atp-4 – ATP synthase-coupling factor 6, mitochondrial in Caenorhabditis elegans

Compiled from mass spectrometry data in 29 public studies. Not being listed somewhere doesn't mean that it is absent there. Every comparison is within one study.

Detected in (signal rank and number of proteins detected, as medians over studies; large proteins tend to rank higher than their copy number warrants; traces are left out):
* whole organism; #160 of 3800 (7 studies, 30 to 2800)
* whole body; #200 of 4700 (7 studies, 69 to 1100)
* adult worm; #150 of 2100 (1 study)
* intestine; #150 of 2100 (1 study)
* L4 larva; #140 of 1700 (1 study)
* germline; #100 of 720 (1 study)
* gonad; #200 of 2500 (1 study)
* young adult; #380 of 3000 (4 studies, 230 to 530)
* larva; #560 of 3300 (1 study)
* dauer larva; #610 of 3100 (1 study)
* whole animal; #1100 of 4700 (4 studies, 270 to 3100)
* embryo; #880 of 1900 (1 study)

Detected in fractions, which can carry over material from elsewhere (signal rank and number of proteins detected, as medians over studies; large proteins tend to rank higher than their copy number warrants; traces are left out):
* whole animal, polysomes; #59 of 2900 (1 study)
* whole-animal lysate, soluble fraction; #670 of 4000 (1 study)
* whole animal, insoluble fraction; #1000 of 3900 (1 study)

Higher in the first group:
* daf-2(e1370) vs wild type, both at day 15 of adulthood — whole adult C. elegans worms — 2.1x (n=4)

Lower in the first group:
* adult day 10 vs adult day 1 — single whole adult Caenorhabditis elegans worms — 1.7x (n=10)
* adult day 5 vs adult day 1 — single whole adult Caenorhabditis elegans worms — 1.8x (n=11)
* 5-Ph-IAA-AM (SNA-3 degron depletion) vs DMSO — embryo extracts of C. elegans expressing GFP-tagged SNA-2 and auxin-degron-tagged SNA-3 — 2.5x (n=2)
* day 15 vs day 1 of adulthood, wild type — whole adult C. elegans worms — 2.2x (n=4)

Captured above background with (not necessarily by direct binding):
* GCN-1 pull-down vs N2 control — GFP-Trap pull-downs from Caenorhabditis elegans — 3.4x (n=3)

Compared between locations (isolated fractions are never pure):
* gonad vs intestine, single-worm tissue — Caenorhabditis elegans — 1.7x lower (n=6)
* gonad vs intestine, tissue pooled from five worms — Caenorhabditis elegans — 2.4x lower (n=4)
* gonad vs intestine — Caenorhabditis elegans — 2.6x lower (n=3)